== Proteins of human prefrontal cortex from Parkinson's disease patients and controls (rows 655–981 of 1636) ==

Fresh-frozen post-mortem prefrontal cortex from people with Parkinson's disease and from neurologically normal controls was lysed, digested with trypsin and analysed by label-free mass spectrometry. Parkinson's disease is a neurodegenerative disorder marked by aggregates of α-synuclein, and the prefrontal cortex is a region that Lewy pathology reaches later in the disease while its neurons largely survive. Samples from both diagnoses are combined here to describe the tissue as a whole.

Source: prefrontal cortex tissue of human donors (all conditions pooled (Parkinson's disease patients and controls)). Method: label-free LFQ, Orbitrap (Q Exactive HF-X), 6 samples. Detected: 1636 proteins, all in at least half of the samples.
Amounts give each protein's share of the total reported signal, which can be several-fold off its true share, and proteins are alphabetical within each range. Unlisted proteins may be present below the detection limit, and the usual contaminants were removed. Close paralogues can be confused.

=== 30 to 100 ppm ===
• A0A096LPI6 – Uncharacterized protein
• A0A0U1RRH7 – Histone H2A
• AAK1 – AP2-associated protein kinase 1
• AASDHPPT – L-aminoadipate-semialdehyde dehydrogenase-phosphopantetheinyl transferase
• ABHD10 – Palmitoyl-protein thioesterase ABHD10, mitochondrial
• ABHD14B – Putative protein-lysine deacylase ABHD14B
• ABI2 – Abl interactor 2
• ACADM – Acyl-Coenzyme A dehydrogenase, C-4 to C-12 straight chain, isoform CRA_a
• ACADVL – Very long-chain specific acyl-CoA dehydrogenase, mitochondrial
• ACOT13 – Acyl-coenzyme A thioesterase 13
• ACOT2 – Acyl-coenzyme A thioesterase 2, mitochondrial
• ADAP1 – Arf-GAP with dual PH domain-containing protein 1
• ADIRF – Adipogenesis regulatory factor
• ADO – 2-aminoethanethiol dioxygenase
• ADPRS – ADP-ribosylhydrolase ARH3
• ADSS2 – Adenylosuccinate synthetase isozyme 2
• AGT – Angiotensinogen
• AHCYL2 – Adenosylhomocysteinase 3
• AHSA1 – Activator of 90 kDa heat shock protein ATPase homolog 1
• ALCAM – CD166 antigen
• ALYREF – THO complex subunit 4
• AMPD2 – AMP deaminase 2
• ANXA11 – Annexin A11
• ANXA3 – Annexin A3
• ANXA4 – Annexin A4
• AP1B1 – AP-1 complex subunit beta-1
• APEX1 – DNA repair nuclease/redox regulator APEX1
• APPL1 – DCC-interacting protein 13-alpha
• APRT – Adenine phosphoribosyltransferase
• ARF5 – ADP-ribosylation factor 5
• ARHGDIB – Rho GDP-dissociation inhibitor 2
• ARL3 – ADP-ribosylation factor-like protein 3
• ARPC5 – Actin-related protein 2/3 complex subunit 5
• ARSA – Arylsulfatase A
• ASAH1 – Acid ceramidase
• ATG7 – Ubiquitin-like modifier-activating enzyme ATG7
• ATP2B1 – Plasma membrane calcium-transporting ATPase 1
• ATP5IF1 – ATPase inhibitor, mitochondrial
• ATP6V0A1 – V-type proton ATPase 116 kDa subunit a 1
• AUH – Methylglutaconyl-CoA hydratase, mitochondrial
• BAIAP2 – BAR/IMD domain-containing adapter protein 2
• BCL2L13 – Bcl-2-like protein 13
• BLMH – Bleomycin hydrolase
• BPGM – Bisphosphoglycerate mutase
• BRK1 – Protein BRICK1
• C11orf54 – Ester hydrolase C11orf54
• CAB39L – Calcium-binding protein 39-like
• CADM2 – Cell adhesion molecule 2
• CADPS – Calcium-dependent secretion activator 1
• CALB1 – Calbindin
• CALB2 – Calretinin
• CAMK2A – Calcium/calmodulin-dependent protein kinase type II subunit alpha
• CAPN2 – Calpain-2 catalytic subunit
• CAPNS1 – Calpain small subunit 1
• CARMIL2 – Capping protein, Arp2/3 and myosin-I linker protein 2
• CDV3 – Protein CDV3 homolog
• CHGA – Chromogranin-A
• CHORDC1 – Cysteine and histidine-rich domain-containing protein 1
• CLASP2 – CLIP-associating protein 2
• CLIC1 – Chloride intracellular channel protein 1
• CLIP2 – CAP-Gly domain-containing linker protein 2
• CLSTN1 – Calsyntenin-1
• CMBL – Carboxymethylenebutenolidase homolog
• CMPK1 – UMP-CMP kinase
• CNN3 – Calponin-3
• CNTN2 – Contactin-2
• COPS2 – COP9 signalosome complex subunit 2
• COPS3 – COP9 signalosome complex subunit 3
• COPS5 – COP9 signalosome complex subunit 5
• COPS6 – COP9 signalosome complex subunit 6
• COPS7A – COP9 signalosome complex subunit 7a
• COPS8 – COP9 signalosome complex subunit 8
• CORO1B – Coronin-1B
• CORO2B – Coronin-2B
• CPLX2 – Complexin-2
• CPNE5 – Copine-5
• CPNE6 – Copine-6
• CRAT – Carnitine O-acetyltransferase
• CRIP2 – Cysteine-rich protein 2
• CUL4B – Cullin-4B
• CUL5 – Cullin-5
• CYB5R2 – NADH-cytochrome b5 reductase 2
• CZIB – CXXC motif containing zinc binding protein
• DARS1 – Aspartate--tRNA ligase, cytoplasmic
• DBNL – Drebrin-like protein
• DCLK1 – Serine/threonine-protein kinase DCLK1
• DCTN1 – Dynactin subunit 1
• DCXR – L-xylulose reductase
• DDX39B – Spliceosome RNA helicase DDX39B
• DGLUCY – D-glutamate cyclase, mitochondrial
• DIABLO – Diablo IAP-binding mitochondrial protein
• DLG1 – Disks large homolog 1
• DNAJC6 – Auxilin
• DPP3 – Dipeptidyl peptidase 3
• DPP7 – Dipeptidyl peptidase 2
• DSTN – Destrin
• DUSP3 – Dual specificity protein phosphatase 3
• DYNLL2 – Dynein light chain 2, cytoplasmic
• ECI1 – Enoyl-CoA delta isomerase 1, mitochondrial
• EEF1A1 – Elongation factor 1-alpha 1
• EIF2S1 – Eukaryotic translation initiation factor 2 subunit 1
• EIF2S3 – Eukaryotic translation initiation factor 2 subunit 3
• EIF4E – Eukaryotic translation initiation factor 4E
• EIF4H – Eukaryotic translation initiation factor 4H
• EIF5A – Eukaryotic translation initiation factor 5A-1
• ELOC – Elongin-C
• ENPP6 – Glycerophosphocholine cholinephosphodiesterase ENPP6
• ENSA – Alpha-endosulfine
• EPB41L1 – Band 4.1-like protein 1
• EPHX1 – Epoxide hydrolase 1
• EPHX2 – Bifunctional epoxide hydrolase 2
• EPRS1 – Bifunctional glutamate/proline--tRNA ligase
• ERP29 – Endoplasmic reticulum resident protein 29
• EWSR1 – RNA-binding protein EWS
• FABP4 – Fatty acid-binding protein, adipocyte
• FAHD2A – Oxaloacetate tautomerase FAHD2A, mitochondrial
• FARSA – Phenylalanine--tRNA ligase alpha subunit
• FERMT2 – Fermitin family homolog 2
• FHL1 – Four and a half LIM domains protein 1
• FIS1 – Mitochondrial fission 1 protein
• FLNB – Filamin-B
• FUBP1 – Far upstream element-binding protein 1
• FUS – RNA-binding protein FUS
• GAA – Lysosomal alpha-glucosidase
• GABARAPL1 – Gamma-aminobutyric acid receptor-associated protein-like 1
• GAMT – Guanidinoacetate N-methyltransferase
• GATM – Glycine amidinotransferase, mitochondrial
• GC – Vitamin D-binding protein
• GCSH – Glycine cleavage system H protein, mitochondrial
• GFUS – GDP-L-fucose synthase
• GGCT – Gamma-glutamylcyclotransferase
• GGH – Gamma-glutamyl hydrolase
• GLRX – Glutaredoxin-1
• GMPPB – Mannose-1-phosphate guanylyltransferase catalytic subunit beta
• GMPR2 – GMP reductase
• GMPS – GMP synthase [glutamine-hydrolyzing]
• GNB1 – Guanine nucleotide-binding protein G(I)/G(S)/G(T) subunit beta-1
• GPD1 – Glycerol-3-phosphate dehydrogenase [NAD(+)], cytoplasmic
• GPM6A – Neuronal membrane glycoprotein M6-a
• GPS1 – COP9 signalosome complex subunit 1
• GPX1 – Glutathione peroxidase 1
• GSTM3 – Glutathione S-transferase Mu 3
• GSTM5 – Glutathione S-transferase Mu 5
• GSTT2B – Glutathione S-transferase theta-2B
• GYG1 – Glycogenin-1
• H1-3 – Histone H1.3
• H7BYZ3 – EF-hand domain-containing protein
• HARS1 – Histidine--tRNA ligase, cytoplasmic
• HDDC3 – Guanosine-3',5'-bis(diphosphate) 3'-pyrophosphohydrolase MESH1
• HEBP1 – Heme-binding protein 1
• HEBP2 – Heme-binding protein 2
• HEPACAM – Hepatic and glial cell adhesion molecule
• HEXB – Beta-hexosaminidase subunit beta
• HGS – Hepatocyte growth factor-regulated tyrosine kinase substrate
• HIBCH – 3-hydroxyisobutyryl-CoA hydrolase, mitochondrial
• HINT2 – Adenosine 5'-monophosphoramidase HINT2
• HMGB2 – High mobility group protein B2
• HNRNPC – Heterogeneous nuclear ribonucleoproteins C1/C2
• HNRNPL – Heterogeneous nuclear ribonucleoprotein L
• HNRNPU – Heterogeneous nuclear ribonucleoprotein U
• HOMER1 – Homer protein homolog 1
• HSPB1 – Heat shock protein beta-1
• IDH3B – Isocitrate dehydrogenase
• IGHM – Immunoglobulin heavy constant mu
• ILF2 – Interleukin enhancer-binding factor 2
• INPP1 – Inositol polyphosphate 1-phosphatase
• IPO5 – Importin-5
• IRGQ – Immunity-related GTPase family Q protein
• ISOC1 – Isochorismatase domain-containing protein 1
• ISOC2 – Isochorismatase domain-containing protein 2
• IVD – Isovaleryl-CoA dehydrogenase, mitochondrial
• KCTD12 – BTB/POZ domain-containing protein KCTD12
• KHDRBS1 – KH domain-containing, RNA-binding, signal transduction-associated protein 1
• KIAA0513 – Uncharacterized protein KIAA0513
• KIF5B – Kinesin-1 heavy chain
• KIF5C – Kinesin heavy chain isoform 5C
• KPNB1 – Importin subunit beta-1
• KTN1 – Kinectin
• L1CAM – Neural cell adhesion molecule L1
• LCP1 – Plastin-2
• LGALS3BP – Galectin-3-binding protein
• MACROD2 – ADP-ribose glycohydrolase MACROD2
• MCTS1 – Malignant T-cell-amplified sequence 1
• ME2 – NAD-dependent malic enzyme, mitochondrial
• ME3 – NADP-dependent malic enzyme, mitochondrial
• METTL26 – Methyltransferase-like 26
• MPST – 3-mercaptopyruvate sulfurtransferase
• MTAP – S-methyl-5'-thioadenosine phosphorylase
• MYL6 – Myosin light polypeptide 6
• NADK2 – NAD kinase 2, mitochondrial
• NAPG – Gamma-soluble NSF attachment protein
• NCALD – Neurocalcin-delta
• NDRG1 – Protein NDRG1
• NDRG4 – Protein NDRG4
• NEBL – Nebulette
• NECAB1 – N-terminal EF-hand calcium-binding protein 1
• NECAB2 – N-terminal EF-hand calcium-binding protein 2
• NEFH – Neurofilament heavy polypeptide
• NIPSNAP3A – Protein NipSnap homolog 3A
• NIPSNAP3B – Protein NipSnap homolog 3B
• NIT1 – Deaminated glutathione amidase
• NPM1 – Nucleophosmin
• NPTX1 – Neuronal pentraxin-1
• NT5C – 5'(3')-deoxyribonucleotidase, cytosolic type
• NT5C2 – Cytosolic purine 5'-nucleotidase
• NTM – Neurotrimin
• NUDT14 – Uridine diphosphate glucose pyrophosphatase NUDT14
• OSBPL1A – Oxysterol-binding protein-related protein 1
• PA2G4 – Proliferation-associated protein 2G4
• PACSIN2 – Protein kinase C and casein kinase substrate in neurons protein 2
• PCBD1 – Pterin-4-alpha-carbinolamine dehydratase
• PCCA – Propionyl-CoA carboxylase alpha chain, mitochondrial
• PDAP1 – 28 kDa heat- and acid-stable phosphoprotein
• PDIA6 – Protein disulfide-isomerase A6
• PEDS1-UBE2V1 – HCG2044781
• PFDN1 – Prefoldin subunit 1
• PFDN2 – Prefoldin subunit 2
• PFDN5 – Prefoldin subunit 5
• PGM3 – Phosphoacetylglucosamine mutase
• PGP – Glycerol-3-phosphate phosphatase
• PIN1 – Peptidyl-prolyl cis-trans isomerase NIMA-interacting 1
• PIR – Pirin
• PLIN3 – Perilipin-3
• PLP1 – Myelin proteolipid protein
• PNP – Purine nucleoside phosphorylase
• PPA2 – Inorganic pyrophosphatase 2, mitochondrial
• PPIF – Peptidyl-prolyl cis-trans isomerase F, mitochondrial
• PPM1F – Protein phosphatase 1F
• PPM1H – Protein phosphatase 1H
• PPP1R11 – E3 ubiquitin-protein ligase PPP1R11
• PPP1R14A – Protein phosphatase 1 regulatory subunit 14A
• PPP1R1B – Protein phosphatase 1 regulatory subunit 1B
• PPP2CA – Serine/threonine-protein phosphatase 2A catalytic subunit alpha isoform
• PPP2R2A – Serine/threonine-protein phosphatase 2A 55 kDa regulatory subunit B alpha isoform
• PPP5C – Serine/threonine-protein phosphatase 5
• PPT1 – Palmitoyl-protein thioesterase 1
• PRKCA – Protein kinase C alpha type
• PRPSAP2 – Phosphoribosyl pyrophosphate synthase-associated protein 2
• PSD3 – PH and SEC7 domain-containing protein 3
• PSMA4 – Proteasome subunit alpha type-4
• PSMB5 – Proteasome subunit beta type-5
• PSMB7 – Proteasome subunit beta type-7
• PSMD2 – 26S proteasome non-ATPase regulatory subunit 2
• PSME1 – Proteasome activator complex subunit 1
• PTGR2 – Prostaglandin reductase 2
• PVALB – Parvalbumin alpha
• QPRT – Nicotinate-nucleotide pyrophosphorylase [carboxylating]
• RAB10 – Ras-related protein Rab-10
• RAB14 – Ras-related protein Rab-14
• RAB1A – Ras-related protein Rab-1A
• RAB2A – Ras-related protein Rab-2A
• RAB35 – Ras-related protein Rab-35
• RAB5A – Ras-related protein Rab-5A
• RAB5B – Ras-related protein Rab-5B
• RAB8B – Ras-related protein Rab-8B
• RABL6 – Rab-like protein 6
• RAD23A – UV excision repair protein RAD23 homolog A
• RAP1B – Ras-related protein Rap-1b
• RAP1GDS1 – Rap1 GTPase-GDP dissociation stimulator 1
• REEP5 – Receptor expression-enhancing protein 5
• RGN – Regucalcin
• RNH1 – Ribonuclease inhibitor
• RO60 – RNA-binding protein RO60
• ROCK2 – Rho-associated protein kinase 2
• RPE – Ribulose-phosphate 3-epimerase
• RPH3A – Rabphilin-3A
• RPS13 – Small ribosomal subunit protein uS15
• RPS19 – Small ribosomal subunit protein eS19
• RPS2 – Small ribosomal subunit protein uS5
• RPS4X – Small ribosomal subunit protein eS4, X isoform
• RPSA – 40S ribosomal protein SA
• SBDS – Ribosome maturation protein SBDS
• SCLY – Selenocysteine lyase
• SEC14L2 – SEC14-like protein 2
• SF1 – Splicing factor 1
• SFPQ – Splicing factor, proline- and glutamine-rich
• SGTB – Small glutamine-rich tetratricopeptide repeat-containing protein beta
• SH3GL1 – Endophilin-A2
• SNX2 – Sorting nexin-2
• SOD3 – Extracellular superoxide dismutase [Cu-Zn]
• SORD – Sorbitol dehydrogenase
• SPARCL1 – SPARC-like protein 1
• SPP1 – Osteopontin
• SPTBN2 – Spectrin beta chain, non-erythrocytic 2
• SRM – Spermidine synthase
• SRP14 – Signal recognition particle 14 kDa protein
• STRAP – Serine-threonine kinase receptor-associated protein
• STX7 – Syntaxin-7
• SULT4A1 – Sulfotransferase 4A1
• SV2A – Synaptic vesicle glycoprotein 2A
• SYN3 – Synapsin-3
• SYNPO – Synaptopodin
• SYP – Synaptophysin
• TAGLN2 – Transgelin-2
• TANGO2 – Transport and Golgi organization protein 2 homolog
• TBC1D24 – TBC1 domain family member 24
• TBCB – Tubulin-folding cofactor B
• THOP1 – Thimet oligopeptidase
• TIPRL – TIP41-like protein
• TKFC – Triokinase/FMN cyclase
• TLN2 – Talin-2
• TOM1 – Target of Myb1 membrane trafficking protein
• TPD52L2 – Tumor protein D54
• TPP2 – Tripeptidyl-peptidase 2
• TSC22D1 – TSC22 domain family protein 1
• TSN – Translin
• TSNAX – Translin-associated protein X
• TXNRD1 – Thioredoxin reductase 1, cytoplasmic
• UBE2I – SUMO-conjugating enzyme UBC9
• UBE2K – Ubiquitin-conjugating enzyme E2 K
• UBQLN1 – Ubiquilin-1
• UFC1 – Ubiquitin-fold modifier-conjugating enzyme 1
• UFM1 – Ubiquitin-fold modifier 1
• UROD – Uroporphyrinogen decarboxylase
• VAPB – Vesicle-associated membrane protein-associated protein B/C
• VARS1 – Valine--tRNA ligase
• VBP1 – Prefoldin subunit 3
• VCL – Vinculin
• VPS29 – Vacuolar protein sorting-associated protein 29
• VPS35 – Vacuolar protein sorting-associated protein 35
• WASF3 – Actin-binding protein WASF3
• WASL – Actin nucleation-promoting factor WASL
• WDR1 – WD repeat-containing protein 1
• WIPF2 – WAS/WASL-interacting protein family member 2
• XRCC5 – X-ray repair cross-complementing protein 5
• XRCC6 – X-ray repair cross-complementing protein 6
• ZYX – Zyxin